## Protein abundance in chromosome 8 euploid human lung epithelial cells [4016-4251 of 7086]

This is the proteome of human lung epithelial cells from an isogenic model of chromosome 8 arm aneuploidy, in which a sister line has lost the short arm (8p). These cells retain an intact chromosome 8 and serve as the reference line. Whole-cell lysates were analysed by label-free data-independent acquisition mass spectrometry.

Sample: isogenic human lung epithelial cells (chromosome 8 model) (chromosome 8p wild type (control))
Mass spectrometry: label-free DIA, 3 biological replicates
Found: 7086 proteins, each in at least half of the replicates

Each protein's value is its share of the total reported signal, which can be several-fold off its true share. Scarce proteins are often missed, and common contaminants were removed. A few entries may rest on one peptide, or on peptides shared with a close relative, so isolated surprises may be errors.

MTFP1 (Mitochondrial fission process protein 1); 29 ppm
AHCYL2 (Adenosylhomocysteinase 3); 29 ppm
STAT2 (Signal transducer and activator of transcription 2); 29 ppm
TRADD (Tumor necrosis factor receptor type 1-associated DEATH domain protein); 29 ppm
PTGS1 (Prostaglandin G/H synthase 1); 29 ppm
AGO2 (Protein argonaute-2); 29 ppm
RPP25L (Ribonuclease P protein subunit p25-like protein); 29 ppm
RRM2B (Ribonucleoside-diphosphate reductase subunit M2 B); 29 ppm
CHURC1 (Protein Churchill); 28 ppm
TANC1 (Protein TANC1); 28 ppm
PCSK1N (ProSAAS); 28 ppm
STAM (Signal transducing adapter molecule 1); 28 ppm
INTS5 (Integrator complex subunit 5); 28 ppm
HAX1 (HCLS1-associated protein X-1); 28 ppm
EXOC8 (Exocyst complex component 8); 28 ppm
LYPD3 (Ly6/PLAUR domain-containing protein 3); 28 ppm
TMEM179B (Transmembrane protein 179B); 28 ppm
IRS2 (Insulin receptor substrate 2); 28 ppm
PPFIBP1 (Liprin-beta-1); 28 ppm
RC3H2 (Roquin-2); 28 ppm
TACC3 (Transforming acidic coiled-coil-containing protein 3); 28 ppm
COMMD10 (COMM domain-containing protein 10); 28 ppm
TOM1L1 (TOM1-like protein 1); 28 ppm
CCZ1B/CCZ1 (Vacuolar fusion protein CCZ1 homolog B); 28 ppm
SETD7 (Histone-lysine N-methyltransferase SETD7); 28 ppm
FOXRED1 (FAD-dependent oxidoreductase domain-containing protein 1); 28 ppm
SNX8 (Sorting nexin-8); 28 ppm
MLKL (Mixed lineage kinase domain-like protein); 28 ppm
SLC38A2 (Sodium-coupled neutral amino acid symporter 2); 28 ppm
NFXL1 (NF-X1-type zinc finger protein NFXL1); 28 ppm
XIAP (E3 ubiquitin-protein ligase XIAP); 28 ppm
PRRC2B (Protein PRRC2B); 28 ppm
MLF2 (Myeloid leukemia factor 2); 28 ppm
YIPF1 (Protein YIPF1); 28 ppm
DHX36 (ATP-dependent DNA/RNA helicase DHX36); 28 ppm
NCBP3 (Nuclear cap-binding protein subunit 3); 28 ppm
NUDT16L1 (Tudor-interacting repair regulator protein); 28 ppm
TSPAN13 (Tetraspanin-13); 28 ppm
DAAM1 (Disheveled-associated activator of morphogenesis 1); 28 ppm
POLG (DNA polymerase subunit gamma-1); 28 ppm
GTF2H1 (General transcription factor IIH subunit 1); 28 ppm
BCL2L13 (Bcl-2-like protein 13); 28 ppm
NOL8 (Nucleolar protein 8); 28 ppm
DHRS11 (Dehydrogenase/reductase SDR family member 11); 28 ppm
MET (Hepatocyte growth factor receptor); 28 ppm
NECTIN1 (Nectin-1); 28 ppm
ATP6AP2 (Renin receptor); 28 ppm
AUH (Methylglutaconyl-CoA hydratase, mitochondrial); 28 ppm
TCIRG1 (V-type proton ATPase 116 kDa subunit a 3); 28 ppm
NCAPG2 (Condensin-2 complex subunit G2); 28 ppm
MAPK9 (Mitogen-activated protein kinase 9); 28 ppm
SNF8 (Vacuolar-sorting protein SNF8); 28 ppm
UBR5 (E3 ubiquitin-protein ligase UBR5); 28 ppm
MPG (DNA-3-methyladenine glycosylase); 28 ppm
RIOK1 (Serine/threonine-protein kinase RIO1); 28 ppm
TFIP11 (Tuftelin-interacting protein 11); 28 ppm
GALT (Galactose-1-phosphate uridylyltransferase); 28 ppm
ALG6 (Dolichyl pyrophosphate Man9GlcNAc2 alpha-1,3-glucosyltransferase); 28 ppm
CGAS (Cyclic GMP-AMP synthase); 28 ppm
ZNF622 (Cytoplasmic 60S subunit biogenesis factor ZNF622); 28 ppm
ROCK1 (Rho-associated protein kinase 1); 28 ppm
MTFMT (Methionyl-tRNA formyltransferase, mitochondrial); 28 ppm
QSOX2 (Sulfhydryl oxidase 2); 28 ppm
MARVELD2 (MARVEL domain-containing protein 2); 28 ppm
BRD2 (Bromodomain-containing protein 2); 28 ppm
CPVL (Probable serine carboxypeptidase CPVL); 28 ppm
TANC2 (Protein TANC2); 28 ppm
MMTAG2 (Multiple myeloma tumor-associated protein 2); 28 ppm
POMC (Pro-opiomelanocortin); 27 ppm
CEP170 (Centrosomal protein of 170 kDa); 27 ppm
MRPL42 (Large ribosomal subunit protein mL42); 27 ppm
KIAA1671 (Uncharacterized protein KIAA1671); 27 ppm
RFC1 (Replication factor C subunit 1); 27 ppm
COX15 (Heme A synthase COX15); 27 ppm
PDP1 ([Pyruvate dehydrogenase [acetyl-transferring]]-phosphatase 1, mitochondrial); 27 ppm
TSPAN6 (Tetraspanin-6); 27 ppm
ARHGEF35 (Rho guanine nucleotide exchange factor 35); 27 ppm
NUDT3 (Diphosphoinositol polyphosphate phosphohydrolase 1); 27 ppm
GOLIM4 (Golgi integral membrane protein 4); 27 ppm
DESI1 (Desumoylating isopeptidase 1); 27 ppm
SURF2 (Surfeit locus protein 2); 27 ppm
USP11 (Ubiquitin carboxyl-terminal hydrolase 11); 27 ppm
PRSS23 (Serine protease 23); 27 ppm
CSNK1E (Casein kinase I isoform epsilon); 27 ppm
SNCA (Alpha-synuclein); 27 ppm
FOXN4 (Forkhead box protein N4); 27 ppm
PARP14 (Protein mono-ADP-ribosyltransferase PARP14); 27 ppm
EPM2A (Laforin, isoform 9); 27 ppm
RANBP9 (Ran-binding protein 9); 27 ppm
STAT6 (Signal transducer and activator of transcription 6); 27 ppm
PPP4R2 (Serine/threonine-protein phosphatase 4 regulatory subunit 2); 27 ppm
MADD (MAP kinase-activating death domain protein); 27 ppm
RABEP2 (Rab GTPase-binding effector protein 2); 27 ppm
ZBTB8OS (Protein archease); 27 ppm
BOD1L1 (Biorientation of chromosomes in cell division protein 1-like 1); 27 ppm
METTL3 (N(6)-adenosine-methyltransferase catalytic subunit METTL3); 27 ppm
NFKB1 (Nuclear factor NF-kappa-B p105 subunit); 27 ppm
MED18 (Mediator of RNA polymerase II transcription subunit 18); 27 ppm
MTMR1 (Phosphatidylinositol-3-phosphate phosphatase MTMR1); 27 ppm
YJU2 (Splicing factor YJU2); 27 ppm
MAFF (Transcription factor MafF); 27 ppm
SELENOS (Selenoprotein S); 27 ppm
NUDT9 (ADP-ribose pyrophosphatase, mitochondrial); 27 ppm
FNBP1L (Formin-binding protein 1-like); 27 ppm
C2CD5 (C2 domain-containing protein 5); 27 ppm
RAI14 (Ankycorbin); 27 ppm
MDN1 (Midasin); 27 ppm
TFCP2L1 (Transcription factor CP2-like protein 1); 27 ppm
TCEAL4 (Transcription elongation factor A protein-like 4); 27 ppm
REL (Proto-oncogene c-Rel); 27 ppm
MCAM (Cell surface glycoprotein MUC18); 27 ppm
TACC2 (Transforming acidic coiled-coil-containing protein 2); 27 ppm
ACOT11 (Acyl-coenzyme A thioesterase 11); 27 ppm
PIK3CA (Phosphatidylinositol 4,5-bisphosphate 3-kinase catalytic subunit alpha isoform); 27 ppm
FOXK2 (Forkhead box protein K2); 27 ppm
CCDC134 (Coiled-coil domain-containing protein 134); 27 ppm
TMEM167B (Protein kish-B); 27 ppm
STEAP3 (Metalloreductase STEAP3); 27 ppm
TMA16 (Translation machinery-associated protein 16); 27 ppm
YIPF6 (Protein YIPF6); 27 ppm
CDC34 (Ubiquitin-conjugating enzyme E2 R1); 27 ppm
UNC119B (Protein unc-119 homolog B); 27 ppm
ANAPC5 (Anaphase-promoting complex subunit 5); 27 ppm
ZNF787 (Zinc finger protein 787); 27 ppm
BCAT1 (Branched-chain-amino-acid aminotransferase, cytosolic); 27 ppm
DDX55 (ATP-dependent RNA helicase DDX55); 27 ppm
TRIM26 (Tripartite motif-containing protein 26); 27 ppm
NOA1 (Nitric oxide-associated protein 1); 27 ppm
P3H2 (Prolyl 3-hydroxylase 2); 27 ppm
MRFAP1 (MORF4 family-associated protein 1); 26 ppm
TFB2M (Dimethyladenosine transferase 2, mitochondrial); 26 ppm
SFSWAP (Splicing factor, suppressor of white-apricot homolog); 26 ppm
ALG10/ALG10B (Dol-P-Glc:Glc(2)Man(9)GlcNAc(2)-PP-Dol alpha-1,2-glucosyltransferase); 26 ppm
CARNMT1 (Carnosine N-methyltransferase); 26 ppm
CKS1B (Cyclin-dependent kinases regulatory subunit 1); 26 ppm
TRRAP (Transformation/transcription domain-associated protein); 26 ppm
HDHD3 (Haloacid dehalogenase-like hydrolase domain-containing protein 3); 26 ppm
PRC1 (Protein regulator of cytokinesis 1); 26 ppm
PUM2 (Pumilio homolog 2); 26 ppm
SYTL1 (Synaptotagmin-like protein 1); 26 ppm
THEM6 (Protein THEM6); 26 ppm
GOLGA7 (Golgin subfamily A member 7); 26 ppm
RAB12 (Ras-related protein Rab-12); 26 ppm
NCK1 (SH2/SH3 adapter protein NCK1); 26 ppm
BLOC1S2 (Biogenesis of lysosome-related organelles complex 1 subunit 2); 26 ppm
TSPAN1 (Tetraspanin-1); 26 ppm
STEEP1 (STING ER exit protein); 26 ppm
VTI1B (Vesicle transport through interaction with t-SNAREs homolog 1B); 26 ppm
SERF2 (Small EDRK-rich factor 2); 26 ppm
TRAPPC6B (Trafficking protein particle complex subunit 6B); 26 ppm
PARVB (Beta-parvin); 26 ppm
PANK2 (Pantothenate kinase 2, mitochondrial); 26 ppm
ANAPC7 (Anaphase-promoting complex subunit 7); 26 ppm
MRPS12 (Small ribosomal subunit protein uS12m); 26 ppm
DNAAF10 (Dynein axonemal assembly factor 10); 26 ppm
CHAC2 (Glutathione-specific gamma-glutamylcyclotransferase 2); 26 ppm
NCOA3 (Nuclear receptor coactivator 3); 26 ppm
TEAD1 (Transcriptional enhancer factor TEF-1); 26 ppm
TSR2 (Pre-rRNA-processing protein TSR2 homolog); 26 ppm
CNOT11 (CCR4-NOT transcription complex subunit 11); 26 ppm
ARHGEF18 (Rho guanine nucleotide exchange factor 18); 26 ppm
SCAMP4 (Secretory carrier-associated membrane protein 4); 26 ppm
DPH6 (Diphthine--ammonia ligase); 26 ppm
GRIPAP1 (GRIP1-associated protein 1); 26 ppm
ANAPC1 (Anaphase-promoting complex subunit 1); 26 ppm
HAUS6 (HAUS augmin-like complex subunit 6); 26 ppm
MIPEP (Mitochondrial intermediate peptidase); 26 ppm
PNISR (Arginine/serine-rich protein PNISR); 26 ppm
RPIA (Ribose-5-phosphate isomerase); 26 ppm
COIL (Coilin); 26 ppm
TRIP11 (Thyroid receptor-interacting protein 11); 26 ppm
SNRNP27 (U4/U6.U5 small nuclear ribonucleoprotein 27 kDa protein); 26 ppm
SHCBP1 (SHC SH2 domain-binding protein 1); 26 ppm
MED15 (Mediator of RNA polymerase II transcription subunit 15); 26 ppm
INA (Alpha-internexin); 26 ppm
ATG7 (Ubiquitin-like modifier-activating enzyme ATG7); 26 ppm
C8orf82 (UPF0598 protein C8orf82); 26 ppm
MBD1 (Methyl-CpG-binding domain protein 1); 26 ppm
EED (Polycomb protein EED); 26 ppm
RAD1 (Cell cycle checkpoint protein RAD1); 26 ppm
KIF4A (Chromosome-associated kinesin KIF4A); 26 ppm
ATP2B4 (Plasma membrane calcium-transporting ATPase 4); 26 ppm
TRNT1 (CCA tRNA nucleotidyltransferase 1, mitochondrial); 26 ppm
ADD1 (Alpha-adducin); 26 ppm
IFI27L2 (Interferon alpha-inducible protein 27-like protein 2); 26 ppm
LPIN3 (Phosphatidate phosphatase LPIN3); 26 ppm
WFS1 (Wolframin); 26 ppm
CEP97 (Centrosomal protein of 97 kDa); 26 ppm
RAB6C (Ras-related protein Rab-6C); 26 ppm
PRCP (Lysosomal Pro-X carboxypeptidase); 26 ppm
NHEJ1 (Non-homologous end-joining factor 1); 26 ppm
GID8 (Glucose-induced degradation protein 8 homolog); 26 ppm
DHRS7B (Dehydrogenase/reductase SDR family member 7B); 25 ppm
AMDHD2 (N-acetylglucosamine-6-phosphate deacetylase); 25 ppm
HSDL1 (Inactive hydroxysteroid dehydrogenase-like protein 1); 25 ppm
HECTD3 (E3 ubiquitin-protein ligase HECTD3); 25 ppm
TBC1D13 (TBC1 domain family member 13); 25 ppm
STXBP5 (Syntaxin-binding protein 5); 25 ppm
TSTD1 (Thiosulfate:glutathione sulfurtransferase); 25 ppm
ERG28 (Ergosterol biosynthetic protein 28 homolog); 25 ppm
MGMT (Methylated-DNA--protein-cysteine methyltransferase); 25 ppm
GTF2H4 (General transcription factor IIH subunit 4); 25 ppm
GOSR1 (Golgi SNAP receptor complex member 1); 25 ppm
PHF2 (Lysine-specific demethylase PHF2); 25 ppm
KANK2 (KN motif and ankyrin repeat domain-containing protein 2); 25 ppm
NUMB (Protein numb homolog); 25 ppm
GLA (Alpha-galactosidase A); 25 ppm
SP110 (Sp110 nuclear body protein); 25 ppm
MZT1 (Mitotic-spindle organizing protein 1); 25 ppm
INTS9 (Integrator complex subunit 9); 25 ppm
CKAP2 (Cytoskeleton-associated protein 2); 25 ppm
SCAND1 (SCAN domain-containing protein 1); 25 ppm
TMEM41B (Transmembrane protein 41B); 25 ppm
LDAH (Lipid droplet-associated hydrolase); 25 ppm
CLPTM1L (Lipid scramblase CLPTM1L); 25 ppm
FDX1 (Adrenodoxin, mitochondrial); 25 ppm
KCT2 (Keratinocyte-associated transmembrane protein 2); 25 ppm
NOPCHAP1 (NOP protein chaperone 1); 25 ppm
CCDC12 (Coiled-coil domain-containing protein 12); 25 ppm
GCFC2 (Intron Large complex component GCFC2); 25 ppm
MYO9B (Unconventional myosin-IXb); 25 ppm
NEDD4 (E3 ubiquitin-protein ligase NEDD4); 25 ppm
OARD1 (ADP-ribose glycohydrolase OARD1); 25 ppm
CRABP2 (Cellular retinoic acid-binding protein 2); 25 ppm
KCMF1 (E3 ubiquitin-protein ligase KCMF1); 25 ppm
ARFGAP3 (ADP-ribosylation factor GTPase-activating protein 3); 25 ppm
MALT1 (Mucosa-associated lymphoid tissue lymphoma translocation protein 1); 25 ppm
AMOTL1 (Angiomotin-like protein 1); 25 ppm
DHX37 (Probable ATP-dependent RNA helicase DHX37); 25 ppm
CDKAL1 (Threonylcarbamoyladenosine tRNA methylthiotransferase); 25 ppm
INCENP (Inner centromere protein); 25 ppm
ANKZF1 (tRNA endonuclease ANKZF1); 25 ppm
CTU2 (Cytoplasmic tRNA 2-thiolation protein 2); 25 ppm
SPTLC2 (Serine palmitoyltransferase 2); 25 ppm
DNAJA4 (DnaJ homolog subfamily A member 4); 25 ppm
PARG (Poly(ADP-ribose) glycohydrolase); 25 ppm